**bglX (Periplasmic beta-glucosidase) in Escherichia coli**

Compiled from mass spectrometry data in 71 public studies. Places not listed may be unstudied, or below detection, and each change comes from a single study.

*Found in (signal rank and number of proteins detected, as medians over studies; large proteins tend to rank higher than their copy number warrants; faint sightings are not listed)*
* cultured cells (Escherichia coli with Escherichia virus T7)	#360 of 2700 (1 study)
* cultured cells (Escherichia coli with Piromyces finnis)	#410 of 1600 (1 study)
* cultured cells	#600 of 1700 (64 studies, middle half 440 to 710)
* cultured cells (Escherichia coli with Eggerthella lenta)	#670 of 1300 (1 study)
* biofilm	#1000 of 2100 (2 studies, 920 to 1200)
* cultured cells (Escherichia coli with Escherichia phage hildybeyeler)	#1300 of 2400 (1 study)
* SNU-C5 cells (Homo sapiens with Escherichia coli)	#5700 of 9100 (1 study)

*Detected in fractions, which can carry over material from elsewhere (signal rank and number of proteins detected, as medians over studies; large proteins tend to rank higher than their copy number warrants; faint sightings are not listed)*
* cultured cells, insoluble fraction	#410 of 2100 (1 study)

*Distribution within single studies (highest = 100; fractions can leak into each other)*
* fractions of cultured cells: membrane vesicles, gradient fraction 4 100, membrane vesicles, gradient fraction 5 98, membrane vesicles, gradient fraction 6 86, membrane vesicles, gradient fraction 10 81, down to membrane vesicles, gradient fraction 8 54

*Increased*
* early stationary phase vs exponential phase, in OOPS interphase (protein-RNA adducts) from UV-cross-linked Escherichia coli K-12 DH5α cells grown in M9LB medium: 2.7× (n=3)
* K4M* strain vs K4e parental strain, during mevalonate production, in engineered formatotrophic Escherichia coli K4 strains carrying the mevalonate pathway plasmid: 2.5× (n=4)
* evolved K4Me1 vs K4e parental strain, during mevalonate production, in engineered formatotrophic Escherichia coli K4 strains carrying the mevalonate pathway plasmid: 2.6× (n=4)
* K4M* strain vs K4e parental strain, in engineered formatotrophic Escherichia coli K4 strains: 2.3× (n=3)
* evolved K4Me1 vs K4e parental strain, in engineered formatotrophic Escherichia coli K4 strains: 2.6× (n=3)
* evolved K4Me2 vs K4e parental strain, in engineered formatotrophic Escherichia coli K4 strains: 3.3× (n=3)
* EPEC-0 infection (2 h) vs uninfected, in human SNU-C5 colorectal cancer cells: 4.7× (n=2)
* EPEC-1 infection (2 h) vs uninfected, in human SNU-C5 colorectal cancer cells: 22× (n=2)
* EPEC-2 infection (2 h) vs uninfected, in human SNU-C5 colorectal cancer cells: 17× (n=2)
* EPEC-1 TirAA infection (2 h) vs uninfected, in human SNU-C5 colorectal cancer cells: 25× (n=2)

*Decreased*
* periplasmic hGH production (OmpA signal peptide) vs empty vector, in Escherichia coli W3110 Δrha cells carrying a rhamnose-inducible expression vector, grown in LB: 1.7× (n=3)